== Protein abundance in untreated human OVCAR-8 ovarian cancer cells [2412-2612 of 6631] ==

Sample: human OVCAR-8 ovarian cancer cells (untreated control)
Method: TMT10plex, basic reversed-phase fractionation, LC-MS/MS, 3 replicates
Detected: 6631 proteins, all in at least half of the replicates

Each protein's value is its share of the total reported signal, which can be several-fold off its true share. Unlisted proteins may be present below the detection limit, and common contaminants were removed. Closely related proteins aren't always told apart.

2412. EHBP1 (EH domain-binding protein 1) [Q8NDI1]; 99 ppm
2413. SNX16 (Sorting nexin-16) [P57768]; 99 ppm
2414. XRCC4 (DNA repair protein XRCC4) [Q13426]; 98 ppm
2415. NOL6 (Nucleolar protein 6) [Q9H6R4]; 98 ppm
2416. VPS28 (Vacuolar protein sorting-associated protein 28 homolog) [Q9UK41]; 98 ppm
2417. KCTD10 (BTB/POZ domain-containing adapter for CUL3-mediated RhoA degradation protein 3) [Q9H3F6]; 98 ppm
2418. FANCI (Fanconi anemia group I protein) [Q9NVI1]; 98 ppm
2419. FKBP8 (Peptidyl-prolyl cis-trans isomerase FKBP8) [Q14318]; 98 ppm
2420. ACOX1 (Peroxisomal acyl-coenzyme A oxidase 1) [Q15067]; 98 ppm
2421. POLR2H (DNA-directed RNA polymerases I, II, and III subunit RPABC3) [P52434]; 98 ppm
2422. SPAST (Spastin) [Q9UBP0]; 98 ppm
2423. NCK1 (SH2/SH3 adapter protein NCK1) [P16333]; 98 ppm
2424. GRN (Progranulin) [P28799]; 98 ppm
2425. ECD (Protein ecdysoneless homolog) [O95905]; 98 ppm
2426. EIF4E (Eukaryotic translation initiation factor 4E) [P06730]; 98 ppm
2427. DHFR (Dihydrofolate reductase) [P00374]; 98 ppm
2428. C11orf54 (Ester hydrolase C11orf54) [Q9H0W9]; 98 ppm
2429. NAMPT (Nicotinamide phosphoribosyltransferase) [P43490]; 98 ppm
2430. ALDH16A1 (Aldehyde dehydrogenase family 16 member A1) [Q8IZ83]; 98 ppm
2431. EDC3 (Enhancer of mRNA-decapping protein 3) [Q96F86]; 98 ppm
2432. NUDCD2 (NudC domain-containing protein 2) [Q8WVJ2]; 97 ppm
2433. YARS2 (Tyrosine--tRNA ligase, mitochondrial) [Q9Y2Z4]; 97 ppm
2434. CRYZ (Quinone oxidoreductase) [Q08257]; 97 ppm
2435. MRPL3 (Large ribosomal subunit protein uL3m) [P09001]; 97 ppm
2436. SLMAP (Sarcolemmal membrane-associated protein) [Q14BN4]; 97 ppm
2437. UBE2C (Ubiquitin-conjugating enzyme E2 C) [O00762]; 97 ppm
2438. FNBP4 (Formin-binding protein 4) [Q8N3X1]; 97 ppm
2439. BUD31 (Protein BUD31 homolog) [P41223]; 97 ppm
2440. STX12 (Syntaxin-12) [Q86Y82]; 97 ppm
2441. SNX7 (Sorting nexin-7) [Q9UNH6]; 97 ppm
2442. VPS50 (Syndetin) [Q96JG6]; 97 ppm
2443. TTI1 (TELO2-interacting protein 1 homolog) [O43156]; 97 ppm
2444. TM9SF4 (Transmembrane 9 superfamily member 4) [Q92544]; 97 ppm
2445. RBM33 (RNA-binding protein 33) [Q96EV2]; 97 ppm
2446. TAF2 (Transcription initiation factor TFIID subunit 2) [Q6P1X5]; 97 ppm
2447. RPA2 (Replication protein A 32 kDa subunit) [P15927]; 97 ppm
2448. SEH1L (Nucleoporin SEH1) [Q96EE3]; 97 ppm
2449. MCAM (Cell surface glycoprotein MUC18) [P43121]; 97 ppm
2450. VPS4A (Vacuolar protein sorting-associated protein 4A) [Q9UN37]; 97 ppm
2451. ACADM (Medium-chain specific acyl-CoA dehydrogenase, mitochondrial) [P11310]; 97 ppm
2452. MANF (Mesencephalic astrocyte-derived neurotrophic factor) [P55145]; 97 ppm
2453. EARS2 (Nondiscriminating glutamyl-tRNA synthetase EARS2, mitochondrial) [Q5JPH6]; 97 ppm
2454. LINC00869/FAM91A1 (Putative uncharacterized protein encoded by LINC00869) [P0C866]; 97 ppm
2455. DHRS7 (Dehydrogenase/reductase SDR family member 7) [Q9Y394]; 96 ppm
2456. ANP32B (Acidic leucine-rich nuclear phosphoprotein 32 family member B) [Q92688]; 96 ppm
2457. RBM42 (RNA-binding protein 42) [Q9BTD8]; 96 ppm
2458. LY6K (Lymphocyte antigen 6K) [Q17RY6]; 96 ppm
2459. PSMG3 (Proteasome assembly chaperone 3) [Q9BT73]; 96 ppm
2460. MYCBP (c-Myc-binding protein) [Q99417]; 96 ppm
2461. DLGAP4 (Disks large-associated protein 4) [Q9Y2H0]; 96 ppm
2462. ADARB1 (Double-stranded RNA-specific editase 1) [P78563]; 96 ppm
2463. CCNB2 (G2/mitotic-specific cyclin-B2) [O95067]; 96 ppm
2464. SRSF4 (Serine/arginine-rich splicing factor 4) [Q08170]; 96 ppm
2465. URI1 (Unconventional prefoldin RPB5 interactor 1) [O94763]; 96 ppm
2466. TERF2IP (Telomeric repeat-binding factor 2-interacting protein 1) [Q9NYB0]; 96 ppm
2467. NDUFA9 (NADH dehydrogenase [ubiquinone] 1 alpha subcomplex subunit 9, mitochondrial) [Q16795]; 96 ppm
2468. CLGN (Calmegin) [O14967]; 96 ppm
2469. MIX23 (Protein MIX23) [Q4VC31]; 96 ppm
2470. COX7A2L (Cytochrome c oxidase subunit 7A2-like, mitochondrial) [O14548]; 96 ppm
2471. AKAP8L (A-kinase anchor protein 8-like) [Q9ULX6]; 95 ppm
2472. SNRPA1 (U2 small nuclear ribonucleoprotein A') [P09661]; 95 ppm
2473. NOM1 (Nucleolar MIF4G domain-containing protein 1) [Q5C9Z4]; 95 ppm
2474. NAPRT (Nicotinate phosphoribosyltransferase) [Q6XQN6]; 95 ppm
2475. DKK1/DKK2 (Dickkopf-related protein 1) [O94907]; 95 ppm
2476. NRBP1 (Nuclear receptor-binding protein) [Q9UHY1]; 95 ppm
2477. ANAPC1 (Anaphase-promoting complex subunit 1) [Q9H1A4]; 95 ppm
2478. SFSWAP (Splicing factor, suppressor of white-apricot homolog) [Q12872]; 95 ppm
2479. EIF2B5 (Translation initiation factor eIF2B subunit epsilon) [Q13144]; 95 ppm
2480. PKP3 (Plakophilin-3) [Q9Y446]; 95 ppm
2481. THBS1 (Thrombospondin-1) [P07996]; 95 ppm
2482. BROX (BRO1 domain-containing protein BROX) [Q5VW32]; 95 ppm
2483. MED1 (Mediator of RNA polymerase II transcription subunit 1) [Q15648]; 95 ppm
2484. PNPLA6/PNPLA7 (Patatin-like phospholipase domain-containing protein 6) [Q8IY17]; 95 ppm
2485. ARPC3 (Actin-related protein 2/3 complex subunit 3) [O15145]; 95 ppm
2486. ATP1B1 (Sodium/potassium-transporting ATPase subunit beta-1) [P05026]; 95 ppm
2487. TNFRSF12A (Tumor necrosis factor receptor superfamily member 12A) [Q9NP84]; 95 ppm
2488. CCDC80 (Coiled-coil domain-containing protein 80) [Q76M96]; 95 ppm
2489. IPO11 (Importin-11) [Q9UI26]; 95 ppm
2490. RBM5 (RNA-binding protein 5) [P52756]; 95 ppm
2491. MRPS17 (Small ribosomal subunit protein uS17m) [Q9Y2R5]; 94 ppm
2492. ACP1 (Low molecular weight phosphotyrosine protein phosphatase) [P24666]; 94 ppm
2493. VMP1 (Vacuole membrane protein 1) [Q96GC9]; 94 ppm
2494. HSPA14 (Heat shock 70 kDa protein 14) [Q0VDF9]; 94 ppm
2495. INPP4B (Inositol polyphosphate 4-phosphatase type II) [O15327]; 94 ppm
2496. BRD3 (Bromodomain-containing protein 3) [Q15059]; 94 ppm
2497. PAWR (PRKC apoptosis WT1 regulator protein) [Q96IZ0]; 94 ppm
2498. TAX1BP3 (Tax1-binding protein 3) [O14907]; 94 ppm
2499. RTN3 (Reticulon-3) [O95197]; 94 ppm
2500. EP300 (Histone acetyltransferase p300) [Q09472]; 94 ppm
2501. DCUN1D5 (DCN1-like protein 5) [Q9BTE7]; 94 ppm
2502. MEPCE (7SK snRNA methylphosphate capping enzyme) [Q7L2J0]; 94 ppm
2503. ATP6V1D (V-type proton ATPase subunit D) [Q9Y5K8]; 94 ppm
2504. POLD3 (DNA polymerase delta subunit 3) [Q15054]; 94 ppm
2505. FBXL18 (F-box/LRR-repeat protein 18) [Q96ME1]; 94 ppm
2506. SGPL1 (Sphingosine-1-phosphate lyase 1) [O95470]; 94 ppm
2507. PPP4R3A (Serine/threonine-protein phosphatase 4 regulatory subunit 3A) [Q6IN85]; 94 ppm
2508. TAPBP (Tapasin) [O15533]; 93 ppm
2509. RAE1 (mRNA export factor RAE1) [P78406]; 93 ppm
2510. KRR1 (KRR1 small subunit processome component homolog) [Q13601]; 93 ppm
2511. CDK5 (Cyclin-dependent kinase 5) [Q00535]; 93 ppm
2512. KIF3A (Kinesin-like protein KIF3A) [Q9Y496]; 93 ppm
2513. ETHE1 (Persulfide dioxygenase ETHE1, mitochondrial) [O95571]; 93 ppm
2514. YTHDF3 (YTH domain-containing family protein 3) [Q7Z739]; 93 ppm
2515. TRIM32 (E3 ubiquitin-protein ligase TRIM32) [Q13049]; 93 ppm
2516. CMAS (N-acylneuraminate cytidylyltransferase) [Q8NFW8]; 93 ppm
2517. GTF2B (Transcription initiation factor IIB) [Q00403]; 93 ppm
2518. ACP2 (Lysosomal acid phosphatase) [P11117]; 93 ppm
2519. UTP3 (Something about silencing protein 10) [Q9NQZ2]; 93 ppm
2520. PLEKHO2 (Pleckstrin homology domain-containing family O member 2) [Q8TD55]; 93 ppm
2521. GTPBP1 (GTP-binding protein 1) [O00178]; 93 ppm
2522. COPS8 (COP9 signalosome complex subunit 8) [Q99627]; 93 ppm
2523. MPI (Mannose-6-phosphate isomerase) [P34949]; 93 ppm
2524. LPP (Lipoma-preferred partner) [Q93052]; 93 ppm
2525. ATE1 (Arginyl-tRNA--protein transferase 1) [O95260]; 93 ppm
2526. GNAO1 (Guanine nucleotide-binding protein G(o) subunit alpha) [P09471]; 93 ppm
2527. IKBKG (NF-kappa-B essential modulator) [Q9Y6K9]; 93 ppm
2528. SLIRP (SRA stem-loop-interacting RNA-binding protein, mitochondrial) [Q9GZT3]; 93 ppm
2529. NUCKS1 (Nuclear ubiquitous casein and cyclin-dependent kinase substrate 1) [Q9H1E3]; 93 ppm
2530. WDR6 (tRNA (34-2'-O)-methyltransferase regulator WDR6) [Q9NNW5]; 93 ppm
2531. TIMELESS (Protein timeless homolog) [Q9UNS1]; 92 ppm
2532. BCAM (Basal cell adhesion molecule) [P50895]; 92 ppm
2533. PCNP (PEST proteolytic signal-containing nuclear protein) [Q8WW12]; 92 ppm
2534. EP400 (E1A-binding protein p400) [Q96L91]; 92 ppm
2535. ATP11A (Phospholipid-transporting ATPase IH) [P98196]; 92 ppm
2536. MFN2 (Mitofusin-2) [O95140]; 92 ppm
2537. IVD (Isovaleryl-CoA dehydrogenase, mitochondrial) [P26440]; 92 ppm
2538. HTATIP2 (Protein HTATIP2) [Q9BUP3]; 92 ppm
2539. TBC1D24 (TBC1 domain family member 24) [Q9ULP9]; 92 ppm
2540. EXOC3 (Exocyst complex component 3) [O60645]; 92 ppm
2541. TGFB1 (Transforming growth factor beta-1 proprotein) [P01137]; 92 ppm
2542. SNRPD3 (Small nuclear ribonucleoprotein Sm D3) [P62318]; 92 ppm
2543. ARHGEF10 (Rho guanine nucleotide exchange factor 10) [O15013]; 92 ppm
2544. CDCA2 (Cell division cycle-associated protein 2) [Q69YH5]; 92 ppm
2545. SLC20A2 (Sodium-dependent phosphate transporter 2) [Q08357]; 92 ppm
2546. SPCS2 (Signal peptidase complex subunit 2) [Q15005]; 92 ppm
2547. SMC6 (Structural maintenance of chromosomes protein 6) [Q96SB8]; 92 ppm
2548. TMX2 (Thioredoxin-related transmembrane protein 2) [Q9Y320]; 92 ppm
2549. OCRL (Inositol polyphosphate 5-phosphatase OCRL) [Q01968]; 91 ppm
2550. GIT2 (ARF GTPase-activating protein GIT2) [Q14161]; 91 ppm
2551. GIPC1/GIPC3 (PDZ domain-containing protein GIPC1) [O14908]; 91 ppm
2552. GRWD1 (Glutamate-rich WD repeat-containing protein 1) [Q9BQ67]; 91 ppm
2553. PAFAH1B2 (Platelet-activating factor acetylhydrolase IB subunit alpha2) [P68402]; 91 ppm
2554. UQCRFS1P1/UQCRFS1 (Putative cytochrome b-c1 complex subunit Rieske-like protein 1) [P0C7P4]; 91 ppm
2555. CDC23 (Cell division cycle protein 23 homolog) [Q9UJX2]; 91 ppm
2556. TFB2M (Dimethyladenosine transferase 2, mitochondrial) [Q9H5Q4]; 91 ppm
2557. LCMT1 (Leucine carboxyl methyltransferase 1) [Q9UIC8]; 91 ppm
2558. EHBP1L1 (EH domain-binding protein 1-like protein 1) [Q8N3D4]; 91 ppm
2559. GNPDA1 (Glucosamine-6-phosphate deaminase 1) [P46926]; 91 ppm
2560. CYB5R1 (NADH-cytochrome b5 reductase 1) [Q9UHQ9]; 91 ppm
2561. UBA5 (Ubiquitin-like modifier-activating enzyme 5) [Q9GZZ9]; 91 ppm
2562. RAD23A (UV excision repair protein RAD23 homolog A) [P54725]; 91 ppm
2563. LAMTOR3 (Ragulator complex protein LAMTOR3) [Q9UHA4]; 91 ppm
2564. LNPEP (Leucyl-cystinyl aminopeptidase) [Q9UIQ6]; 91 ppm
2565. RRP15 (RRP15-like protein) [Q9Y3B9]; 91 ppm
2566. ARHGEF28 (Rho guanine nucleotide exchange factor 28) [Q8N1W1]; 91 ppm
2567. FARP1 (FERM, ARHGEF and pleckstrin domain-containing protein 1) [Q9Y4F1]; 91 ppm
2568. QRICH1 (Transcriptional regulator QRICH1) [Q2TAL8]; 91 ppm
2569. MRPL1 (Large ribosomal subunit protein uL1m) [Q9BYD6]; 91 ppm
2570. MTX1 (Metaxin-1) [Q13505]; 91 ppm
2571. AVEN (Cell death regulator Aven) [Q9NQS1]; 90 ppm
2572. APPL1 (DCC-interacting protein 13-alpha) [Q9UKG1]; 90 ppm
2573. CHP1 (Calcineurin B homologous protein 1) [Q99653]; 90 ppm
2574. BYSL (Bystin) [Q13895]; 90 ppm
2575. FAHD1 (Oxaloacetate tautomerase FAHD1, mitochondrial) [Q6P587]; 90 ppm
2576. CAND2 (Cullin-associated NEDD8-dissociated protein 2) [O75155]; 90 ppm
2577. NSRP1 (Nuclear speckle splicing regulatory protein 1) [Q9H0G5]; 90 ppm
2578. METTL13 (eEF1A lysine and N-terminal methyltransferase) [Q8N6R0]; 90 ppm
2579. IDH3B (Isocitrate dehydrogenase [NAD] subunit beta, mitochondrial) [O43837]; 90 ppm
2580. SRSF3 (Serine/arginine-rich splicing factor 3) [P84103]; 90 ppm
2581. LSM14B (Protein LSM14 homolog B) [Q9BX40]; 90 ppm
2582. PALS2 (Protein PALS2) [Q9NZW5]; 90 ppm
2583. TP53BP2 (Apoptosis-stimulating of p53 protein 2) [Q13625]; 90 ppm
2584. SLC25A1 (Tricarboxylate transport protein, mitochondrial) [P53007]; 90 ppm
2585. CISD2 (CDGSH iron-sulfur domain-containing protein 2) [Q8N5K1]; 90 ppm
2586. ACTR5 (Actin-related protein 5) [Q9H9F9]; 90 ppm
2587. DNAJB12 (DnaJ homolog subfamily B member 12) [Q9NXW2]; 90 ppm
2588. PHPT1 (14 kDa phosphohistidine phosphatase) [Q9NRX4]; 90 ppm
2589. HEBP1 (Heme-binding protein 1) [Q9NRV9]; 90 ppm
2590. TNIP1 (TNFAIP3-interacting protein 1) [Q15025]; 90 ppm
2591. GPC1 (Glypican-1) [P35052]; 90 ppm
2592. LYPLA2 (Acyl-protein thioesterase 2) [O95372]; 90 ppm
2593. HEATR3 (HEAT repeat-containing protein 3) [Q7Z4Q2]; 90 ppm
2594. ZNF148 (Zinc finger protein 148) [Q9UQR1]; 90 ppm
2595. USP16 (Ubiquitin carboxyl-terminal hydrolase 16) [Q9Y5T5]; 89 ppm
2596. POLE (DNA polymerase epsilon catalytic subunit A) [Q07864]; 89 ppm
2597. AIF1L (Allograft inflammatory factor 1-like) [Q9BQI0]; 89 ppm
2598. MTHFD2 (Bifunctional methylenetetrahydrofolate dehydrogenase/cyclohydrolase, mitochondrial) [P13995]; 89 ppm
2599. PIN4 (Peptidyl-prolyl cis-trans isomerase NIMA-interacting 4) [Q9Y237]; 89 ppm
2600. H1-2 (Histone H1.2) [P16403]; 89 ppm
2601. NAB2 (NGFI-A-binding protein 2) [Q15742]; 89 ppm
2602. ISCU (Iron-sulfur cluster assembly enzyme ISCU) [Q9H1K1]; 89 ppm
2603. PAFAH1B3 (Platelet-activating factor acetylhydrolase IB subunit alpha1) [Q15102]; 89 ppm
2604. UNG (Uracil-DNA glycosylase) [P13051]; 89 ppm
2605. FAM114A1 (Protein NOXP20) [Q8IWE2]; 89 ppm
2606. EFHD2 (EF-hand domain-containing protein D2) [Q96C19]; 89 ppm
2607. GNG12 (Guanine nucleotide-binding protein G(I)/G(S)/G(O) subunit gamma-12) [Q9UBI6]; 89 ppm
2608. BCKDHB (2-oxoisovalerate dehydrogenase subunit beta, mitochondrial) [P21953]; 88 ppm
2609. SLC7A7/SLC7A5 (Y+L amino acid transporter 1) [Q9UM01]; 88 ppm
2610. B3GAT3/B3GAT2 (Galactosylgalactosylxylosylprotein 3-beta-glucuronosyltransferase 3) [O94766]; 88 ppm
2611. ANP32E (Acidic leucine-rich nuclear phosphoprotein 32 family member E) [Q9BTT0]; 88 ppm
2612. FAM98B (Protein FAM98B) [Q52LJ0]; 88 ppm